**Homo sapiens Q59EA2, Coronin**

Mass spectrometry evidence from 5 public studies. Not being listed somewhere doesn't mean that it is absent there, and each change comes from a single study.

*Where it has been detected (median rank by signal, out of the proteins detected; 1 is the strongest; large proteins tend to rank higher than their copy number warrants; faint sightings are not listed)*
• gingival fibroblasts (Homo sapiens with Human alphaherpesvirus 1); no. 270 of 5200 (1 study)
• coronary artery smooth muscle cells; no. 360 of 3800 (1 study)
• T2 cells; no. 480 of 4700 (1 study)
• liver microtissues; no. 440 of 1300 (1 study)

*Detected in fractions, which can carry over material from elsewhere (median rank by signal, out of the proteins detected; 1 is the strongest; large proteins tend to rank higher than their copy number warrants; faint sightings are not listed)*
• monocyte-derived macrophages, cell surface; no. 250 of 890 (1 study)